Proteins of platelet-poor plasma from elderly human patients after abundant-protein depletion (1 to 213 of 641)

Blood from elderly patients in an intermediate care hospital was centrifuged twice to separate platelet-rich from platelet-poor plasma. The platelet-poor fraction, which serves as the control for platelet-rich plasma therapy, was cleared of its most abundant proteins by immunoaffinity depletion before digestion and LC-MS/MS. Depletion removes proteins such as immunoglobulins, albumin and transferrin, so their apparent levels here reflect what escaped the columns.

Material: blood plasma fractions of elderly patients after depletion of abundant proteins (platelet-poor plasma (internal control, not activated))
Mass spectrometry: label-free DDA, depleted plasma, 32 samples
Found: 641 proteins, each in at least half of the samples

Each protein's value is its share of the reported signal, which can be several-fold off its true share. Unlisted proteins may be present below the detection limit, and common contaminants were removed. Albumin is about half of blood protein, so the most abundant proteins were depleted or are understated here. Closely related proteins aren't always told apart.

rank	symbol	description	abundance (ppm)
1	C3	Complement C3	160000
2	APOA1	Apolipoprotein A-I	110000
3	HPX	Hemopexin	80000
4	APOB	Apolipoprotein B-100	66000
5	ALB	Albumin	55000
6	CP	Ceruloplasmin	38000
7	TTR	Transthyretin	34000
8	SERPINA3	Alpha-1-antichymotrypsin	32000
9	SERPINC1	Antithrombin-III	26000
10	CFH	Complement factor H	26000
11	APOA4	Apolipoprotein A-IV	22000
12	A1BG	Alpha-1B-glycoprotein	16000
13	SERPING1	Plasma protease C1 inhibitor	16000
14	ITIH4	Inter-alpha-trypsin inhibitor heavy chain H4	16000
15	KNG1	Kininogen-1	15000
16	CFB	Complement factor B	15000
17	APOA2	Apolipoprotein A-II	14000
18	GC	Vitamin D-binding protein	13000
19	GSN	Gelsolin	12000
20	SERPINA1	Alpha-1-antitrypsin	12000
21	APOH	Beta-2-glycoprotein 1	11000
22	ITIH2	Inter-alpha-trypsin inhibitor heavy chain H2	9600
23	AHSG	Alpha-2-HS-glycoprotein	9200
24	PLG	Plasminogen	8900
25	C4BPA	C4b-binding protein alpha chain	7600
26	ITIH1	Inter-alpha-trypsin inhibitor heavy chain H1	7400
27	FN1	Fibronectin	6900
28	CLU	Clusterin	6300
29	LRG1	Leucine-rich alpha-2-glycoprotein	5800
30	APOC3	Apolipoprotein C-III	5300
31	C1S	Complement C1s subcomponent	5200
32	VTN	Vitronectin	5100
33	AGT	Angiotensinogen	4600
34	HRG	Histidine-rich glycoprotein	4600
35	APOE	Apolipoprotein E	4500
36	APCS	Serum amyloid P-component	4300
37	C9	Complement component C9	4100
38	C5	Complement C5	3900
39	F2	Prothrombin	3600
40	SERPIND1	Heparin cofactor 2	3500
41	AMBP	Protein AMBP	3400
42	TF	Serotransferrin	3300
43	AFM	Afamin	3100
44	SERPINF2	Alpha-2-antiplasmin	2800
45	C4B	Complement C4-B	2800
46	SERPINF1	Pigment epithelium-derived factor	2700
47	ITIH3	Inter-alpha-trypsin inhibitor heavy chain H3	2700
48	C6	Complement component C6	2500
49	SERPINA6	Corticosteroid-binding globulin	2500
50	AZGP1	Zinc-alpha-2-glycoprotein	2300
51	C7	Complement component C7	2200
52	LUM	Lumican	2100
53	CFI	Complement factor I	2100
54	BLMH	Bleomycin hydrolase	1900
55	KLKB1	Plasma kallikrein	1800
56	C1R	Complement C1r subcomponent	1800
57	FGA	Fibrinogen alpha chain	1800
58	APOC1	Apolipoprotein C-I	1600
59	C2	Complement C2	1600
60	APOC2	Apolipoprotein C-II	1500
61	A2M	Alpha-2-macroglobulin	1400
62	SAA4	Serum amyloid A-4 protein	1400
63	FGB	Fibrinogen beta chain	1400
64	C8A	Complement component C8 alpha chain	1300
65	CPN2	Carboxypeptidase N subunit 2	1200
66	PON1	Serum paraoxonase/arylesterase 1	1200
67	PCMT1	Protein-L-isoaspartate(D-aspartate) O-methyltransferase	1200
68	RBP4	Retinol-binding protein 4	1200
69	HP	Haptoglobin	1200
70	PRDX5	Peroxiredoxin-5, mitochondrial	1200
71	LRP1	Prolow-density lipoprotein receptor-related protein 1	1100
72	FGG	Fibrinogen gamma chain	1100
73	ZYX	Zyxin	1100
74	LTBP1	Latent-transforming growth factor beta-binding protein 1	1000
75	PSMA6	Proteasome subunit alpha type-6	1000
76	C1QC	Complement C1q subcomponent subunit C	970
77	IGHA1	Immunoglobulin heavy constant alpha 1	970
78	F12	Coagulation factor XII	940
79	SERPINA4	Kallistatin	890
80	C1QB	Complement C1q subcomponent subunit B	850
81	SERPINA7	Thyroxine-binding globulin	840
82	THBS1	Thrombospondin-1	840
83	IGHG1	Immunoglobulin heavy constant gamma 1	830
84	VWF	von Willebrand factor	810
85	CRISP3	Cysteine-rich secretory protein 3	810
86	IGFALS	Insulin-like growth factor-binding protein complex acid labile subunit	810
87	APOD	Apolipoprotein D	800
88	PROS1	Vitamin K-dependent protein S	780
89	VCP	Transitional endoplasmic reticulum ATPase	770
90	PGLYRP2	N-acetylmuramoyl-L-alanine amidase	750
91	ORM1	Alpha-1-acid glycoprotein 1	720
92	UBASH3B	Ubiquitin-associated and SH3 domain-containing protein B	680
93	C4A	Complement C4-A	680
94	ATRN	Attractin	650
95	F5	Coagulation factor V	640
96	F13B	Coagulation factor XIII B chain	640
97	MYH9	Myosin-9	630
98	PZP	Pregnancy zone protein	620
99	IGKC	Immunoglobulin kappa constant	620
100	LGALS3BP	Galectin-3-binding protein	620
101	C8B	Complement component C8 beta chain	610
102	ACAT2	Acetyl-CoA acetyltransferase, cytosolic	570
103	CPN1	Carboxypeptidase N catalytic chain	530
104	CCS	Copper chaperone for superoxide dismutase	530
105	CLEC3B	Tetranectin	520
106	CNDP1	Beta-Ala-His dipeptidase	510
107	FBLN1	Fibulin-1	500
108	CRP	C-reactive protein	490
109	CPB2	Carboxypeptidase B2	490
110	ECM1	Extracellular matrix protein 1	490
111	VASN	Vasorin	480
112	GDI2	Rab GDP dissociation inhibitor beta	470
113	TLN1	Talin-1	460
114	CAP1	Adenylyl cyclase-associated protein 1	450
115	PDLIM1	PDZ and LIM domain protein 1	440
116	C4BPB	C4b-binding protein beta chain	440
117	DNM1L	Dynamin-1-like protein	420
118	GPLD1	Phosphatidylinositol-glycan-specific phospholipase D	410
119	HABP2	Factor VII-activating protease	390
120	F13A1	Coagulation factor XIII A chain	380
121	GPX3	Glutathione peroxidase 3	360
122	IGHG2	Immunoglobulin heavy constant gamma 2	340
123	FCN3	Ficolin-3	340
124	AKR7A2	Aflatoxin B1 aldehyde reductase member 2	330
125	ANPEP	Aminopeptidase N	310
126	SAA1	Serum amyloid A-1 protein	300
127	ORM2	Alpha-1-acid glycoprotein 2	290
128	TRANK1	TPR and ankyrin repeat-containing protein 1	290
129	BCHE	Cholinesterase	270
130	F11	Coagulation factor XI	270
131	APOM	Apolipoprotein M	250
132	IGHV1-18	Immunoglobulin heavy variable 1-18	250
133	HGFAC	Hepatocyte growth factor activator serine protease	240
134	PRG4	Proteoglycan 4	240
135	SHBG	Sex hormone-binding globulin	230
136	C8G	Complement component C8 gamma chain	220
137	SERPINA5	Plasma serine protease inhibitor	220
138	CFD	Complement factor D	220
139	ALAD	Delta-aminolevulinic acid dehydratase	220
140	P4HB	Protein disulfide-isomerase	220
141	NID1	Nidogen-1	220
142	B2M	Beta-2-microglobulin	210
143	SELENOP	Selenoprotein P	200
144	MASP1	Mannan-binding lectin serine protease 1	200
145	F10	Coagulation factor X	200
146	ENPP2	Autotaxin	190
147	LCAT	Phosphatidylcholine-sterol acyltransferase	180
148	APOL1	Apolipoprotein L1	170
149	CRTAC1	Cartilage acidic protein 1	170
150	PGM1	Phosphoglucomutase-1	160
151	CFP	Properdin	160
152	APOC4	Apolipoprotein C-IV	160
153	CLTC	Clathrin heavy chain 1	160
154	CDH5	Cadherin-5	150
155	CD14	Monocyte differentiation antigen CD14	150
156	CA1	Carbonic anhydrase 1	150
157	ACTB	Actin, cytoplasmic 1	150
158	DOK3	Docking protein 3	140
159	LYZ	Lysozyme C	140
160	SNCA	Alpha-synuclein	140
161	C1RL	Complement C1r subcomponent-like protein	140
162	FETUB	Fetuin-B	140
163	P0DOX2	Immunoglobulin alpha-2 heavy chain	130
164	SERPINA10	Protein Z-dependent protease inhibitor	130
165	VCAM1	Vascular cell adhesion protein 1	130
166	FCGBP	IgGFc-binding protein	120
167	PPBP	Platelet basic protein	110
168	MERTK	Tyrosine-protein kinase Mer	110
169	F9	Coagulation factor IX	110
170	STAT3	Signal transducer and activator of transcription 3	110
171	LPA	Apolipoprotein(a)	110
172	EFEMP1	EGF-containing fibulin-like extracellular matrix protein 1	110
173	CST3	Cystatin-C	100
174	VCL	Vinculin	100
175	S100A4	Protein S100-A4	100
176	TFRC	Transferrin receptor protein 1	100
177	PI16	Peptidase inhibitor 16	100
178	ADIPOQ	Adiponectin	100
179	PYGL	Glycogen phosphorylase, liver form	99
180	GP1BA	Platelet glycoprotein Ib alpha chain	97
181	MASP2	Mannan-binding lectin serine protease 2	96
182	CFHR2	Complement factor H-related protein 2	94
183	QSOX1	Sulfhydryl oxidase 1	91
184	CTBS	Di-N-acetylchitobiase	91
185	IGLC2	Immunoglobulin lambda constant 2	90
186	APOF	Apolipoprotein F	90
187	BTD	Biotinidase	89
188	PTGDS	Prostaglandin-H2 D-isomerase	88
189	CFHR5	Complement factor H-related protein 5	87
190	SELL	L-selectin	84
191	CD44	CD44 antigen	83
192	LYVE1	Lymphatic vessel endothelial hyaluronic acid receptor 1	82
193	TGFBI	Transforming growth factor-beta-induced protein ig-h3	80
194	ENO1	Alpha-enolase	78
195	SPARC	SPARC	77
196	HSPA5	Endoplasmic reticulum chaperone BiP	76
197	MST1	Hepatocyte growth factor-like protein	74
198	FLNA	Filamin-A	73
199	IL1RAP	Interleukin-1 receptor accessory protein	73
200	PGD	6-phosphogluconate dehydrogenase, decarboxylating	69
201	DBH	Dopamine beta-hydroxylase	69
202	LCP1	Plastin-2	67
203	IGFBP3	Insulin-like growth factor-binding protein 3	67
204	COL6A3	Collagen alpha-3(VI) chain	66
205	GGH	Gamma-glutamyl hydrolase	66
206	IGLL5	Immunoglobulin lambda-like polypeptide 5	64
207	CLIC1	Chloride intracellular channel protein 1	64
208	CHL1	Neural cell adhesion molecule L1-like protein	64
209	HYOU1	Hypoxia up-regulated protein 1	63
210	PECAM1	Platelet endothelial cell adhesion molecule	63
211	PLTP	Phospholipid transfer protein	62
212	RSU1	Ras suppressor protein 1	60
213	CFHR1	Complement factor H-related protein 1	59

Complement C3, apolipoproteins, hemopexin and protease inhibitors of the serpin and inter-alpha-trypsin inhibitor families lead the list, the classic hepatocyte-secreted plasma proteome. Albumin and apolipoprotein A-I are still prominent even though both are targets of the depletion columns, a reminder that depletion is never complete.